## Equus caballus MEMO1 – Protein MEMO1 [ENSECAP00000017598]

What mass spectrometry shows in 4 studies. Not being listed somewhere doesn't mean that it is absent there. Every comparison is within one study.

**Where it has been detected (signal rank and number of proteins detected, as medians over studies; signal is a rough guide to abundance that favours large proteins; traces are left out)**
left atrium — #810 of 3100 (3 studies, 720 to 1800)
myofibroblasts — #950 of 3200 (1 study)
left ventricle — #1100 of 3600 (2 studies, 600 to 1700)
right atrium — #1300 of 3900 (2 studies, 700 to 1800)
right ventricle — #1700 of 4600 (1 study)